== Drosophila melanogaster Dmel\CG33340 – AT20732p ==

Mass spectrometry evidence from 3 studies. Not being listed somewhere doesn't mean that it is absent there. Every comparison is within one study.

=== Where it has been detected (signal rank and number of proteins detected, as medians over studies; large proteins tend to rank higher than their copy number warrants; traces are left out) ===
female reproductive tract	#58 of 1700 (1 study)
testis	#260 of 5700 (1 study)

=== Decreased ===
dissected guts of adult male Drosophila melanogaster | P. entomophila infection (6 h) vs uninfected | 2× (n=5)